Homo sapiens RTN1 (Reticulon-1) (entries 1 to 282 of 565)

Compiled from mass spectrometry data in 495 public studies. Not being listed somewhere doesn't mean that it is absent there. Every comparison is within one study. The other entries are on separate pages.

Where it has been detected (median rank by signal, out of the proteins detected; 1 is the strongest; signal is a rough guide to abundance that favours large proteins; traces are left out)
• premotor cortex	rank 110 of 3700 (1 study)
• iPSC-derived neurons	rank 160 of 6800 (4 studies, 52 to 450)
• temporal cortex	rank 140 of 4800 (2 studies, 130 to 140)
• dentate gyrus	rank 150 of 4900 (1 study)
• motor cortex	rank 150 of 3000 (1 study)
• induced neurons	rank 220 of 5900 (5 studies, 79 to 2200)
• cerebellum	rank 190 of 3700 (5 studies, 110 to 660)
• SET-2 cells	rank 280 of 5900 (1 study)
• cerebellar cortex	rank 150 of 1500 (1 study)
• dorsolateral prefrontal cortex	rank 220 of 2800 (1 study)
• hippocampal graft (Homo sapiens with Mus musculus)	rank 360 of 7600 (1 study)
• pancreatic neuroendocrine neoplasm	rank 340 of 7000 (1 study)
• frontal lobe	rank 220 of 3000 (1 study)
• frontal cortex	rank 250 of 3500 (6 studies, 210 to 390)
• iPSC-derived midbrain dopaminergic neurons	rank 360 of 6800 (2 studies, 160 to 560)
• glioblastoma tumor	rank 260 of 3100 (1 study)
• MAST109 cells	rank 460 of 8700 (1 study)
• HEL92.1.7 cells	rank 380 of 5800 (1 study)
• skeletal muscle organoids	rank 150 of 920 (1 study)
• olfactory bulb	rank 280 of 3000 (2 studies, 190 to 370)
• cerebral cortex	rank 380 of 5500 (5 studies, 130 to 490)
• Mast97 cells	rank 480 of 8700 (1 study)
• brain	rank 350 of 4300 (6 studies, 190 to 910)
• iPSC-derived neural cells	rank 480 of 8300 (1 study)
• brainstem	rank 340 of 4000 (1 study)
• substantia nigra	rank 330 of 3200 (4 studies, 210 to 530)
• KCNR cells	rank 550 of 8700 (1 study)
• medulloblastoma	rank 530 of 7700 (2 studies, 220 to 840)
• GSC456 glioblastoma stem cells	rank 510 of 7000 (1 study)
• cortical neurons	rank 280 of 2200 (1 study)
• prefrontal cortex	rank 260 of 1600 (3 studies, 190 to 600)
• temporal lobe	rank 400 of 3800 (1 study)
• parietal cortex	rank 410 of 3700 (1 study)
• entorhinal cortex	rank 480 of 4800 (1 study)
• pheochromocytoma cells	rank 430 of 3600 (1 study)
• iPSC-derived dopaminergic neurons	rank 680 of 8800 (1 study)
• CA1 region of hippocampus	rank 550 of 5300 (1 study)
• midbrain organoids	rank 510 of 4400 (2 studies, 450 to 570)
• DKFZ-BT40 cells	rank 580 of 5600 (1 study)
• occipital cortex	rank 490 of 3800 (1 study)
• middle temporal gyrus	rank 480 of 3200 (1 study)
• craniopharyngioma	rank 520 of 3600 (1 study)
• cortical organoids	rank 600 of 4800 (5 studies, 90 to 870)
• hippocampus	rank 560 of 4100 (4 studies, 320 to 640)
• iPSC-derived cortical neurons	rank 650 of 5500 (2 studies, 210 to 1100)
• sensorimotor cortex	rank 500 of 3200 (1 study)
• perirhinal cortex	rank 640 of 4900 (1 study)
• white matter	rank 420 of 2000 (6 studies, 170 to 770)
• platelets	rank 540 of 3100 (7 studies, 300 to 1100)
• medulloblastoma tumor	rank 870 of 8300 (1 study)
• MEG-01 cells	rank 830 of 7300 (2 studies, 530 to 1100)
• neurons	rank 770 of 5800 (1 study)
• iPSC-derived neuronal cells	rank 900 of 7600 (1 study)
• pluripotent stem cell-derived neurons	rank 670 of 4100 (1 study)
• cerebral organoids	rank 860 of 6100 (7 studies, 430 to 1200)
• retina	rank 740 of 4100 (2 studies, 300 to 1200)
• pericytes (Homo sapiens with Severe acute respiratory syndrome coronavirus 2)	rank 930 of 6500 (1 study)
• spleen	rank 660 of 3200 (1 study)
• peripheral blood mononuclear cells	rank 930 of 6300 (3 studies, 750 to 1200)
• temporal artery	rank 760 of 4200 (1 study)
• amygdala	rank 490 of 1700 (1 study)
• COR-L24 cells	rank 1100 of 8500 (1 study)
• pancreatic islets	rank 880 of 5200 (2 studies, 260 to 1500)
• brain organoids (Homo sapiens with Oropouche virus)	rank 880 of 5200 (1 study)
• differentiated neural progenitor cells	rank 940 of 5900 (1 study)
• BT40 cells	rank 840 of 4600 (1 study)
• HEL cells	rank 910 of 5500 (1 study)
• iPSC-derived microglia	rank 850 of 4800 (4 studies, 290 to 1500)
• visceral adipose tissue	rank 590 of 2300 (3 studies, 590 to 820)
• VCaP cells	rank 980 of 6300 (2 studies, 870 to 1100)
• NB1 cells	rank 1200 of 8300 (2 studies, 480 to 1900)
• IMR-32 cells	rank 740 of 3200 (1 study)
• blood platelets	rank 660 of 2600 (4 studies, 310 to 960)
• H460 cells	rank 720 of 3000 (1 study)
• patient-derived glioblastoma cells	rank 850 of 4100 (1 study)
• thrombus	rank 470 of 1200 (1 study)
• LGG275 astrocytoma cells	rank 980 of 5300 (1 study)
• glioblastoma cells	rank 1100 of 6400 (5 studies, 270 to 2500)
• colon	rank 900 of 4400 (3 studies, 890 to 1100)
• hepatic stellate cells	rank 1100 of 6400 (1 study)
• TT cells	rank 1200 of 8100 (1 study)
• Merkel cell carcinoma xenograft tumor (Homo sapiens with Mus musculus)	rank 1400 of 11000 (1 study)
• pericytes (Homo sapiens with Human immunodeficiency virus 1 with Severe acute respiratory syndrome coronavirus 2)	rank 1100 of 6500 (1 study)
• iPSC-derived astrocytes (Homo sapiens with JC polyomavirus)	rank 1200 of 7600 (1 study)
• adipose-derived stem cells	rank 790 of 3100 (1 study)
• circulating osteoprogenitor cells	rank 770 of 2900 (1 study)
• dermal lymphatic endothelial cells	rank 980 of 4600 (1 study)
• double-positive cells	rank 1100 of 5800 (1 study)
• Ewing sarcoma cells	rank 1300 of 7300 (1 study)
• synovial fibroblasts	rank 1100 of 6000 (1 study)
• skin mast cells	rank 800 of 2900 (1 study)
• SH-SY5Y cells	rank 1200 of 7100 (14 studies, middle half 650 to 2400)
• differentiated SH-SY5Y cells	rank 540 of 1300 (1 study)
• subplate	rank 440 of 830 (1 study)
• valve interstitial cells	rank 1300 of 7600 (1 study)
• monocytes (Homo sapiens with Zika virus)	rank 820 of 2800 (1 study)
• medulla oblongata	rank 830 of 2900 (1 study)
• adipose tissue mast cells	rank 840 of 3000 (1 study)
• meninges	rank 770 of 2400 (1 study)
• SK-N-BE(2) cells	rank 1300 of 6600 (2 studies, 1200 to 1400)
• microglia	rank 1400 of 7200 (1 study)
• hepatocyte spheroids	rank 980 of 3700 (1 study)
• myotubes	rank 1100 of 4800 (1 study)
• mammary xenograft tumor (Homo sapiens with Mus musculus)	rank 1500 of 8100 (1 study)
• spinal cord	rank 500 of 820 (1 study)
• SK-N-BE(2) cells (Homo sapiens with Human alphaherpesvirus 3)	rank 1300 of 5600 (1 study)
• neural retina	rank 500 of 810 (1 study)
• cervical squamous cell carcinoma cells	rank 1400 of 6300 (1 study)
• striatum	rank 520 of 840 (1 study)
• 2-cell embryo	rank 1400 of 6100 (1 study)
• KYSE-270 cells	rank 1700 of 8300 (1 study)
• differentiated neurons	rank 1100 of 3200 (1 study)
• RD cells	rank 1700 of 7700 (2 studies, 780 to 2500)
• cerebellar white matter	rank 570 of 890 (1 study)
• dorsal subventricular zone	rank 530 of 770 (1 study)
• SK-OV-3 cells	rank 1300 of 4400 (2 studies, 920 to 1600)
• bone marrow mesenchymal stromal cells	rank 1500 of 5800 (1 study)
• telencephalic organoids	rank 1500 of 5900 (1 study)
• pericytes	rank 1500 of 6500 (1 study)
• infrarenal aorta	rank 940 of 2300 (1 study)
• olfactory mucosa	rank 1100 of 3300 (1 study)
• UT-7 cells	rank 1500 of 5900 (1 study)
• germinal vesicle oocytes	rank 1600 of 6000 (1 study)
• A549-ACE2 cells (Homo sapiens with Severe acute respiratory syndrome-related coronavirus)	rank 1500 of 5700 (1 study)
• vertebra	rank 1600 of 5700 (1 study)
• LNCaP AI cells	rank 1700 of 6700 (1 study)
• hepatocytes	rank 1400 of 4800 (4 studies, 1300 to 1800)
• A549-ACE2 cells	rank 1500 of 5400 (2 studies, 1400 to 1700)
• gastric cancer cell lines	rank 1800 of 7500 (1 study)
• femoral artery	rank 1300 of 3600 (1 study)
• colon submucosa/wall	rank 1200 of 3000 (1 study)
• monocytes	rank 1200 of 2900 (4 studies, 710 to 1300)
• macrophages	rank 1300 of 3900 (1 study)
• high-grade glioma	rank 1300 of 3500 (2 studies, 1100 to 1400)
• SaOS-2 cells	rank 1800 of 7000 (1 study)
• monocyte-derived macrophages	rank 1400 of 4300 (9 studies, middle half 760 to 2000)
• DKFZ-BT66 cells	rank 1700 of 5700 (1 study)
• LPS141 cells	rank 1800 of 6600 (1 study)
• subcutaneous adipose tissue	rank 1100 of 2200 (3 studies, 680 to 1100)
• mural thrombus	rank 940 of 1700 (1 study)
• SUM159PT cells	rank 1800 of 6400 (3 studies, 1600 to 2300)
• prostate tumor xenograft	rank 880 of 1500 (1 study)
• pleura	rank 1700 of 5500 (1 study)
• A549-ACE2 cells (Homo sapiens with Severe acute respiratory syndrome coronavirus 2)	rank 1700 of 5400 (2 studies, 1600 to 1900)
• neuroblastoma cells	rank 1500 of 3800 (1 study)
• PNT1A cells	rank 1700 of 5300 (1 study)
• PC-3 cells	rank 1700 of 5200 (3 studies, 680 to 2100)
• aortic smooth muscle cells	rank 1700 of 5300 (1 study)
• podocytes	rank 1200 of 2400 (1 study)
• PL-21 cells	rank 1800 of 5700 (1 study)
• astrocytes	rank 1700 of 4800 (2 studies, 1600 to 1700)
• THP-1 macrophages	rank 1800 of 5200 (6 studies, 750 to 3400)
• SKM-1 cells	rank 1900 of 6000 (1 study)
• MelJuso cells	rank 1400 of 3400 (1 study)
• iPSC-derived astrocytes	rank 1900 of 6100 (2 studies, 1600 to 2200)
• THP-1 macrophages (Homo sapiens with Vaccinia virus)	rank 2100 of 7200 (1 study)
• blood serum	rank 910 of 1300 (1 study)
• paraganglioma	rank 1500 of 3500 (1 study)
• OE33 cells	rank 1900 of 5500 (1 study)
• cultured cancer cells	rank 2300 of 8300 (1 study)
• aortic endothelial cells	rank 1600 of 3700 (1 study)
• iPSC-derived cardiac cells	rank 2100 of 6800 (1 study)
• diffuse intrinsic pontine glioma cells	rank 1500 of 3300 (1 study)
• astrocytes (Homo sapiens with Severe acute respiratory syndrome coronavirus 2)	rank 2000 of 5600 (1 study)
• blastocyst	rank 2000 of 5800 (1 study)
• Purkinje cells	rank 1600 of 3400 (1 study)
• HEK293A cells	rank 1800 of 4400 (1 study)
• tumor-associated macrophages	rank 1800 of 4700 (2 studies)
• bone marrow plasma cells	rank 2100 of 5900 (1 study)
• SU.86.86 cells	rank 2400 of 7900 (1 study)
• HLE-B3 cells	rank 1900 of 4600 (1 study)
• rectal cancer	rank 1700 of 4000 (1 study)
• U251 cells	rank 2100 of 5400 (3 studies, 1800 to 4000)
• osteosarcoma cells	rank 2400 of 7100 (1 study)
• MM6 cells	rank 2200 of 5900 (1 study)
• sputum	rank 1400 of 2600 (1 study)
• blood	rank 1700 of 3400 (1 study)
• astrocytes (Homo sapiens with Human immunodeficiency virus 1 with Severe acute respiratory syndrome coronavirus 2)	rank 2100 of 5600 (1 study)
• U-87 MG cells	rank 2400 of 7400 (3 studies, 1600 to 3600)
• A1847 cells	rank 1900 of 4400 (1 study)
• WM239A cells	rank 2400 of 7200 (1 study)
• THP-1 cells	rank 2000 of 4800 (5 studies, 480 to 3500)
• ME-1 cells	rank 2200 of 5800 (1 study)
• lung tumor	rank 2000 of 4700 (3 studies, 1300 to 3900)
• HepaRG cells	rank 1400 of 2400 (1 study)
• iPSC-derived retinal pigment epithelium	rank 2500 of 7600 (1 study)
• A673 cells	rank 2300 of 5900 (2 studies, 1800 to 2800)
• muscle-tendon tissue	rank 1600 of 3000 (1 study)
• cortical plate	rank 1500 of 2600 (1 study)
• lung	rank 2600 of 7300 (4 studies, 720 to 4600)
• stem cell-derived cerebral organoids	rank 2300 of 5600 (1 study)
• coronary artery smooth muscle cells	rank 1900 of 3800 (1 study)
• breast tumor	rank 2300 of 5800 (2 studies, 1900 to 2800)
• pancreatic β-like cell spheroids	rank 1500 of 2400 (1 study)
• AML cells	rank 2500 of 6000 (1 study)
• MV4-11 cells	rank 2600 of 6700 (2 studies, 2300 to 2900)
• PLB-985 cells	rank 2500 of 5900 (1 study)
• intermediate monocytes	rank 2000 of 4100 (1 study)
• bronchial epithelial cells (Homo sapiens with Severe acute respiratory syndrome-related coronavirus)	rank 2400 of 5400 (1 study)
• 22Rv1 cells	rank 2300 of 5200 (3 studies, 1500 to 2600)
• cholangiocytes	rank 2800 of 7500 (1 study)
• U2OS cells	rank 2600 of 6700 (11 studies, middle half 1900 to 4000)
• skull	rank 2300 of 5100 (1 study)
• prostate tumor orthograft (Homo sapiens with Mus musculus)	rank 1700 of 2700 (1 study)
• OVCAR-8 cells	rank 2600 of 6600 (1 study)
• T cells	rank 2000 of 3700 (1 study)
• skeletal muscle	rank 2300 of 5100 (1 study)
• NBL-S cells	rank 2000 of 3900 (1 study)
• nasal mucosa	rank 2100 of 4000 (1 study)
• liver	rank 2300 of 4800 (10 studies, middle half 1800 to 2900)
• iPSC-derived macrophages	rank 2200 of 4500 (4 studies, 1200 to 2400)
• imBMEP-A cells	rank 2000 of 3500 (1 study)
• KGN cells	rank 2100 of 4100 (1 study)
• kidney	rank 2000 of 3700 (2 studies, 1000 to 3000)
• breast	rank 2400 of 5000 (2 studies, 1400 to 3400)
• bronchial epithelial cells (Homo sapiens with Severe acute respiratory syndrome coronavirus 2)	rank 2500 of 5400 (1 study)
• ERα-CALUX cells	rank 2300 of 4700 (1 study)
• D283 Med cells	rank 3300 of 9600 (1 study)
• melanoma tumor	rank 1800 of 2700 (1 study)
• neural progenitor cells	rank 2900 of 7300 (3 studies, 2300 to 3500)
• MIA PaCa-2 cells	rank 2500 of 5200 (3 studies, 900 to 3200)
• hematopoietic stem cells	rank 2000 of 3500 (1 study)
• skeletal muscle fibers	rank 1900 of 3200 (1 study)
• stem cell-derived cardiomyocyte aggregates	rank 2200 of 4000 (1 study)
• neural stem cells	rank 3200 of 8400 (2 studies, 2700 to 3600)
• monocyte-derived mature dendritic cells (Homo sapiens with Human alphaherpesvirus 1)	rank 2200 of 3900 (1 study)
• HL-60 cells	rank 2700 of 5700 (1 study)
• ARPE-19 cells	rank 3200 of 8300 (1 study)
• ML-2 cells	rank 2700 of 5800 (1 study)
• LM2 cells	rank 3100 of 7400 (1 study)
• HSMM-C3 cells	rank 2300 of 4100 (1 study)
• liver spheroids	rank 2800 of 5900 (1 study)
• LX-2 cells	rank 3100 of 7300 (2 studies, 2300 to 3800)
• HFF-1 cells (Homo sapiens with Human betaherpesvirus 5)	rank 2600 of 5100 (1 study)
• thoracic aorta	rank 3000 of 6800 (1 study)
• osteoblasts	rank 3000 of 7100 (1 study)
• SKOV3-IP1 cells	rank 2900 of 6300 (1 study)
• SiHa cells (Homo sapiens with Human papillomavirus type 16)	rank 2300 of 3900 (1 study)
• colorectal tumor	rank 3100 of 7000 (2 studies, 1800 to 4300)
• pancreatic tumor	rank 3400 of 8200 (2 studies, 2200 to 4600)
• ileum	rank 2200 of 3500 (1 study)
• MRC-5 cells	rank 2200 of 3500 (1 study)
• SK-N-SH cells (Homo sapiens with Japanese encephalitis virus)	rank 2100 of 3200 (1 study)
• RS4;11 cells	rank 2900 of 5800 (1 study)
• OCI-AML5 cells	rank 2900 of 5900 (1 study)
• LUHMES cells	rank 2600 of 4700 (2 studies, 1800 to 3400)
• MCF10A cells	rank 2500 of 4400 (2 studies, 690 to 4400)
• 143B cells	rank 2600 of 4500 (1 study)
• peripheral blood AML blasts	rank 2800 of 5500 (1 study)
• HEK293 cells	rank 3200 of 7100 (18 studies, middle half 2300 to 4800)
• SK-N-SH cells	rank 2200 of 3300 (1 study)
• bronchial epithelial cells	rank 2900 of 5500 (1 study)
• skull bone marrow	rank 2600 of 4300 (1 study)
• HEK293T cells	rank 3200 of 6700 (12 studies, middle half 1900 to 4200)
• HT-1080 cells	rank 2800 of 5000 (5 studies, 1100 to 3000)
• HCT116 cells	rank 3000 of 5700 (4 studies, 1700 to 4200)
• NCI-H660 cells	rank 3800 of 9500 (1 study)
• RH36 cells	rank 2600 of 4300 (1 study)
• occipital artery	rank 2600 of 4200 (1 study)
• monocyte-derived mature dendritic cells (Homo sapiens with Human alphaherpesvirus 2)	rank 2500 of 3900 (1 study)
• HMEC-1 cells	rank 2300 of 3300 (1 study)
• peripheral blood leukemia cells	rank 3000 of 5600 (3 studies, 2800 to 3300)
• pelvis bone marrow	rank 3000 of 5500 (1 study)
• adrenal gland	rank 3200 of 6300 (1 study)
• Calu-3 cells	rank 3500 of 7400 (1 study)
• SIG-M5 cells	rank 3100 of 5800 (1 study)
• LNCaP cells	rank 3200 of 6000 (3 studies, 610 to 4200)
• Mono-Mac-6 cells	rank 3200 of 6000 (1 study)
• HaCaT cells	rank 3800 of 8400 (1 study)
• melanoma	rank 3600 of 7300 (1 study)
• MOLM-13 cells	rank 3200 of 5800 (1 study)
• KG-1a cells	rank 3300 of 6000 (1 study)
• GAMG cells	rank 3600 of 7000 (2 studies, 2700 to 4400)
• monocyte-derived mature dendritic cells	rank 2700 of 3900 (1 study)
• synovial membrane	rank 3600 of 7000 (1 study)
• bone marrow mesenchymal stem cells	rank 3600 of 7100 (1 study)
• LS174T cells	rank 3400 of 6000 (1 study)
• H4 cells	rank 3200 of 5100 (1 study)
• bile duct	rank 3100 of 4600 (1 study)
• GP2d cells	rank 3500 of 6200 (1 study)
• BLM cells	rank 4000 of 7700 (1 study)
• SD-1 cells	rank 3400 of 5700 (1 study)